== Coiled-coil domain containing 91 (CCDC91) in Macaca fascicularis [A0A2K5VUI4] ==

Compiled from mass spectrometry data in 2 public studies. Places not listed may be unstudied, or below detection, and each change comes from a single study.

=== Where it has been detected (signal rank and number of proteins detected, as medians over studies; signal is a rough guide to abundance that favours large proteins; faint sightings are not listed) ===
* cerebral cortex [#3000 of 5300 (1 study)]
* spinal cord [#3400 of 5200 (1 study)]

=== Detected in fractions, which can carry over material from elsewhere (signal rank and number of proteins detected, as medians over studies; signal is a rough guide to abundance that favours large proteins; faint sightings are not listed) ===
* cerebral cortex, synaptosomes [#2000 of 7900 (1 study)]